Title: Homo sapiens RIMOC1 RAB7A-interacting MON1-CCZ1 complex subunit 1 (entries 1 to 208 of 416)

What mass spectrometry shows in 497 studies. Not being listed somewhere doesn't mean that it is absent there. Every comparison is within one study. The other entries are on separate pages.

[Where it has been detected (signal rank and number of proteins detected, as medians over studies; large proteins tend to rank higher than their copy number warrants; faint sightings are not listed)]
- urinary bladder  rank 420 of 4600 (1 study)
- SU-DIPGXIII cells  rank 570 of 2600 (1 study)
- hepatic progenitor cells  rank 950 of 3400 (1 study)
- 2-cell embryo  rank 1300 of 6100 (1 study)
- germinal vesicle oocytes  rank 1400 of 6000 (1 study)
- blood  rank 1200 of 3400 (1 study)
- MFM223 and MDA-MB-231 cells  rank 1800 of 6900 (1 study)
- cervical squamous cell carcinoma cells  rank 1700 of 6300 (1 study)
- RCC4 cells  rank 1700 of 6300 (1 study)
- cultured adipocytes  rank 1700 of 6000 (1 study)
- head and neck squamous cell carcinoma tumor  rank 2200 of 9200 (1 study)
- QH cells  rank 1400 of 3500 (1 study)
- LM2 cells  rank 2000 of 7400 (1 study)
- BxPC-3 cells  rank 1300 of 3400 (2 studies, 1200 to 1500)
- Flp-In 293 cells  rank 2100 of 7700 (1 study)
- iPSC-derived neuronal cells  rank 2100 of 7600 (1 study)
- OE33 cells  rank 1500 of 3700 (1 study)
- pancreatic duct-like organoids  rank 1600 of 4200 (1 study)
- stem cell-derived islets  rank 1700 of 4700 (1 study)
- SK-MEL-239 cells  rank 1800 of 4700 (1 study)
- BJ fibroblasts  rank 1300 of 2500 (1 study)
- glioblastoma cells  rank 2200 of 7200 (3 studies, 1600 to 4200)
- HUVEC-CS cells  rank 2000 of 5900 (1 study)
- placenta barrier model  rank 2200 of 7000 (1 study)
- HMC3 cells  rank 2400 of 8200 (1 study)
- COR-L24 cells  rank 2500 of 8500 (1 study)
- HPAC cells  rank 2200 of 6100 (1 study)
- embryoid bodies  rank 2300 of 7200 (1 study)
- NCI-H1975 cells  rank 2500 of 7900 (1 study)
- Huh7 cells  rank 2600 of 8200 (5 studies, 2000 to 3100)
- HEK293T cells (Homo sapiens with Severe acute respiratory syndrome coronavirus 2)  rank 2100 of 5200 (1 study)
- iPSC-derived macrophages  rank 2700 of 9100 (1 study)
- telencephalic organoids  rank 2200 of 5900 (1 study)
- neural stem cells  rank 2700 of 8400 (2 studies, 2200 to 3100)
- NCI-H292 cells  rank 2300 of 6000 (1 study)
- LM3 cells  rank 2100 of 5300 (1 study)
- hESC-derived organoids  rank 2500 of 7200 (1 study)
- blood platelets  rank 1800 of 3700 (2 studies, 1700 to 1900)
- PSN1 cells  rank 2800 of 8900 (1 study)
- OCI-AML3 cells  rank 2000 of 4500 (2 studies, 1100 to 3000)
- H4 cells  rank 2200 of 5100 (1 study)
- patient-derived tumoroids  rank 2500 of 6600 (1 study)
- stem cell-derived cardiomyocyte aggregates  rank 1900 of 4000 (1 study)
- OMM2.5 cells  rank 1800 of 3400 (1 study)
- MD55A3 cells  rank 2700 of 7700 (1 study)
- lentoid bodies  rank 2900 of 8700 (1 study)
- skin fibroblasts  rank 2600 of 7300 (2 studies, 2400 to 2900)
- dental pulp stem cells  rank 2000 of 4400 (1 study)
- iPSC-derived midbrain dopaminergic neurons  rank 2600 of 6800 (2 studies, 2300 to 2800)
- prostate tumor orthograft (Homo sapiens with Mus musculus)  rank 1700 of 3000 (1 study)
- DLD-1 cells  rank 3000 of 9300 (2 studies, 2200 to 3800)
- HEK293A cells  rank 2100 of 4400 (1 study)
- imBMEP-A cells  rank 1900 of 3500 (1 study)
- QBI-293 cells  rank 2700 of 7000 (1 study)
- peripheral blood mononuclear cells  rank 2600 of 6500 (2 studies, 2300 to 3000)
- lymphoma cell lines  rank 3200 of 9100 (1 study)
- A549-hACE2 cells  rank 2700 of 6700 (1 study)
- A549-hACE2 cells (Homo sapiens with Severe acute respiratory syndrome coronavirus 2)  rank 2700 of 6700 (1 study)
- endometrium  rank 2100 of 4000 (1 study)
- organotypic epidermis  rank 2700 of 6700 (1 study)
- SCaBER cells  rank 2500 of 5400 (1 study)
- BT40 cells  rank 2300 of 4600 (1 study)
- SaOS-2 cells  rank 2500 of 5400 (2 studies, 2300 to 2600)
- HEK293 cells  rank 2800 of 6800 (31 studies, middle half 2300 to 3400)
- SK-MEL-28 cells  rank 3500 of 11000 (1 study)
- K562 cells  rank 2600 of 6100 (17 studies, middle half 2300 to 3100)
- skin organoid epidermis  rank 2800 of 7100 (1 study)
- HEK293T cells  rank 2700 of 6300 (26 studies, middle half 2100 to 3800)
- mesenchymal stem cells  rank 2800 of 6900 (2 studies, 2300 to 3400)
- THP-1 cells (Homo sapiens with Mycobacterium marinum)  rank 1900 of 3100 (1 study)
- Kasumi-1 cells  rank 2200 of 4200 (3 studies, 910 to 3600)
- double-positive cells  rank 2600 of 5800 (1 study)
- platelets  rank 2000 of 3300 (2 studies, 1800 to 2100)
- foreskin fibroblasts  rank 3000 of 7200 (1 study)
- TT cells  rank 3100 of 8100 (1 study)
- differentiated neural progenitor cells  rank 2700 of 5900 (1 study)
- SK-MEL-147 cells  rank 3100 of 8000 (1 study)
- HEK293 Flp-In cells  rank 3200 of 8400 (1 study)
- neural progenitor cells  rank 2900 of 6500 (2 studies, 2700 to 3000)
- HAP1 cells  rank 3000 of 7000 (7 studies, 2500 to 5800)
- A431 cells  rank 3200 of 7900 (1 study)
- ChiPS4 cells  rank 2200 of 3900 (1 study)
- dermal microvascular endothelial cells  rank 2900 of 6500 (1 study)
- fibroblasts (Homo sapiens with human cytomegalovirus)  rank 2900 of 6600 (1 study)
- MDA-MB-415 cells  rank 2300 of 4000 (1 study)
- IMR-90 cells  rank 3100 of 7500 (1 study)
- SH-SY5Y cells  rank 3100 of 7300 (10 studies, middle half 2400 to 4200)
- leukemic stem/progenitor cells  rank 3200 of 7800 (1 study)
- RC-K8 cells  rank 3200 of 7800 (1 study)
- hematopoietic stem cells  rank 2100 of 3500 (1 study)
- bronchial epithelial cells  rank 2700 of 5500 (1 study)
- GAMG cells  rank 3100 of 7000 (2 studies, 2400 to 3700)
- H460 cells  rank 3000 of 6500 (1 study)
- bronchial epithelial cells (Homo sapiens with Severe acute respiratory syndrome coronavirus 2)  rank 2700 of 5400 (1 study)
- bronchial epithelial cells (Homo sapiens with Severe acute respiratory syndrome-related coronavirus)  rank 2700 of 5400 (1 study)
- intestinal epithelial cell monolayers  rank 2700 of 5500 (1 study)
- NLF cells  rank 2200 of 3600 (1 study)
- mobilized peripheral blood CD34+ cells  rank 3400 of 8300 (1 study)
- PNT1A cells  rank 2700 of 5300 (1 study)
- RERF-LC-KJ cells  rank 2100 of 3300 (1 study)
- SEM cells  rank 3300 of 8100 (1 study)
- MelJuSo cells  rank 3000 of 6700 (1 study)
- jejunal enteroids  rank 3100 of 6700 (1 study)
- A2780 cells  rank 3200 of 7600 (2 studies, 2800 to 3700)
- NBL-S cells  rank 2300 of 3900 (1 study)
- HMy2.C1R cells  rank 3300 of 7700 (1 study)
- neurons  rank 2900 of 5800 (1 study)
- brown adipocytes  rank 2100 of 3100 (1 study)
- induced neurons  rank 3300 of 7600 (3 studies, 2700 to 5500)
- SiHa cells (Homo sapiens with Human papillomavirus type 16)  rank 2400 of 3900 (1 study)
- 1BR3-hTERT cells  rank 3300 of 7400 (1 study)
- iPSC-derived neural cells  rank 3500 of 8300 (1 study)
- bone marrow mesenchymal stromal cells  rank 2900 of 5800 (1 study)
- A549-ACE2 cells (Homo sapiens with Severe acute respiratory syndrome-related coronavirus)  rank 2900 of 5700 (1 study)
- A549 cells (Homo sapiens with Influenza B virus)  rank 2800 of 5300 (1 study)
- HT-1080 cells  rank 3500 of 8200 (3 studies, 3100 to 4700)
- U2OS cells  rank 3100 of 6500 (10 studies, middle half 2500 to 3200)
- Ewing sarcoma xenograft tumors (Homo sapiens with Mus musculus)  rank 2900 of 5600 (1 study)
- LPS141 cells  rank 3500 of 8200 (1 study)
- blastocyst  rank 2900 of 5800 (1 study)
- patient-derived glioblastoma cells  rank 2500 of 4100 (1 study)
- iPSC-derived cardiomyocytes  rank 3100 of 6400 (4 studies, 1200 to 4600)
- AMO-1 cells  rank 2800 of 5300 (1 study)
- SK-BR-3 cells  rank 2600 of 4500 (2 studies, 2300 to 2900)
- OCI-AML2 cells  rank 2600 of 4400 (2 studies, 1200 to 4000)
- iPSC-derived cardiomyocyte differentiation culture  rank 2600 of 4400 (1 study)
- bone marrow stromal stem cells  rank 2400 of 3700 (1 study)
- synovial fibroblasts  rank 3000 of 6000 (1 study)
- lung  rank 3900 of 9800 (2 studies, 3800 to 4000)
- BeWo b30 cells  rank 2500 of 4000 (1 study)
- iPSC-derived astrocytes (Homo sapiens with JC polyomavirus)  rank 3400 of 7600 (1 study)
- 1321N1 cells  rank 4100 of 11000 (1 study)
- iPSC-derived neurons  rank 3600 of 8100 (3 studies, 1900 to 3600)
- MIA PaCa-2 cells  rank 3200 of 6500 (4 studies, 1500 to 4600)
- LS174T cells  rank 3100 of 6000 (1 study)
- MCF7 cells  rank 3200 of 6700 (12 studies, middle half 2700 to 3900)
- T47D cells  rank 2700 of 4700 (2 studies, 1600 to 3800)
- NT2-D1 cells  rank 2800 of 4800 (1 study)
- A549-ACE2 cells (Homo sapiens with Severe acute respiratory syndrome coronavirus 2)  rank 2900 of 5400 (2 studies, 2700 to 3100)
- coronary artery smooth muscle cells  rank 2500 of 3800 (1 study)
- medulloblastoma  rank 3400 of 7200 (1 study)
- NB4 cells  rank 3100 of 6000 (1 study)
- WM239A cells  rank 3400 of 7200 (1 study)
- UT-7 cells  rank 3100 of 5900 (1 study)
- THP-1 cells  rank 3100 of 5900 (6 studies, 3000 to 4300)
- cardiac organoids  rank 3300 of 6600 (1 study)
- KARPAS-45 cells  rank 2300 of 3400 (1 study)
- OECM-1 cells  rank 3300 of 6700 (1 study)
- JeKo-1 cells  rank 3000 of 5500 (1 study)
- MCF7 and T47D cells  rank 3500 of 7400 (1 study)
- PL-21 cells  rank 3100 of 5700 (1 study)
- NB1 cells  rank 3700 of 8300 (2 studies, 2900 to 4600)
- U937 cells  rank 3100 of 5800 (5 studies, 1700 to 4000)
- induced pluripotent stem cells  rank 3600 of 7700 (14 studies, middle half 3100 to 4100)
- A549 cells (Homo sapiens with Influenza A virus)  rank 3100 of 5600 (1 study)
- A549-ACE2 cells  rank 3000 of 5400 (2 studies, 2900 to 3200)
- HFFF-TERT fibroblasts (Homo sapiens with human cytomegalovirus)  rank 3500 of 7300 (1 study)
- articular chondrocytes  rank 3500 of 7200 (1 study)
- left atrium  rank 3000 of 5300 (1 study)
- CCRF-CEM cells  rank 2500 of 3600 (1 study)
- pluripotent stem cells  rank 3100 of 5600 (1 study)
- Huh7 xenograft tumor (Homo sapiens with Mus musculus)  rank 2700 of 4400 (1 study)
- BLM cells  rank 3600 of 7700 (1 study)
- microglia  rank 3500 of 7200 (1 study)
- breast  rank 3500 of 7300 (1 study)
- HepG2 cells  rank 3700 of 8000 (10 studies, middle half 2900 to 4300)
- HFFF-TERT fibroblasts (Homo sapiens with Human betaherpesvirus 5)  rank 3700 of 7800 (1 study)
- SK-OV-3 cells  rank 2900 of 4800 (1 study)
- pancreatic stellate cells  rank 2700 of 4200 (1 study)
- U1 cells (Homo sapiens with Human immunodeficiency virus 1)  rank 3300 of 6400 (1 study)
- sperm  rank 3500 of 6800 (2 studies, 2600 to 4300)
- BT-474 cells  rank 3800 of 8000 (2 studies, 3700 to 3800)
- 143B cells  rank 2800 of 4500 (1 study)
- LOUCY cells  rank 2500 of 3600 (1 study)
- MRC-5 cells  rank 2900 of 4700 (2 studies, 2000 to 3800)
- embryonic stem cells  rank 3600 of 7200 (5 studies, 3400 to 4400)
- LP-1 cells  rank 3800 of 8100 (1 study)
- TIG-3 cells  rank 3400 of 6700 (1 study)
- skin-derived mast cells  rank 2700 of 4100 (1 study)
- Ramos cells  rank 3400 of 6600 (3 studies, 1600 to 3600)
- pancreatic cancer cells  rank 3600 of 7000 (2 studies, 2600 to 4500)
- NCI-H2030 cells  rank 3200 of 5600 (2 studies, 2800 to 3600)
- SNU-C5 cells (Homo sapiens with Escherichia coli)  rank 4100 of 9100 (1 study)
- RKO cells  rank 3400 of 6500 (4 studies, 1900 to 4300)
- SW620 cells  rank 3600 of 7300 (2 studies, 2900 to 4300)
- pluripotent stem cell-derived neurons  rank 2700 of 4100 (1 study)
- mesangial cells  rank 3500 of 6800 (1 study)
- cholangiocytes  rank 3700 of 7500 (1 study)
- dermal fibroblasts  rank 3200 of 5800 (4 studies, 2300 to 3900)
- Merkel cell carcinoma xenograft tumor (Homo sapiens with Mus musculus)  rank 4400 of 11000 (1 study)
- Caco-2 cells  rank 3500 of 6800 (3 studies, 1300 to 3900)
- heart left ventricle  rank 3500 of 6800 (2 studies, 3500 to 3600)
- THP-1 macrophages  rank 3200 of 5500 (3 studies, 2700 to 3900)
- MDA-MB-231 cells  rank 3400 of 6400 (13 studies, middle half 2800 to 4000)
- monocyte-derived macrophages  rank 3200 of 5700 (3 studies, 1900 to 3700)
- ovarian tumor  rank 3900 of 8100 (2 studies, 3200 to 4600)
- SCC13 cells  rank 2900 of 4400 (1 study)
- cerebral organoids  rank 3400 of 6100 (2 studies, 3300 to 3500)
- SNU-C5 cells  rank 3900 of 8000 (1 study)
- colorectal cancer organoids  rank 3500 of 6400 (1 study)
- high-grade glioma  rank 3000 of 4600 (1 study)
- frontal cortex  rank 3300 of 5500 (2 studies, 2400 to 4100)
- Ishikawa cells  rank 3600 of 6800 (1 study)
- Jurkat cells  rank 3700 of 7100 (8 studies, middle half 3300 to 4400)
- cancer cell lines  rank 3700 of 6900 (2 studies, 3400 to 3900)
- HepAD38 cells  rank 2900 of 4400 (1 study)
- A-498 cells  rank 3800 of 7400 (1 study)
- right atrium  rank 3200 of 5300 (1 study)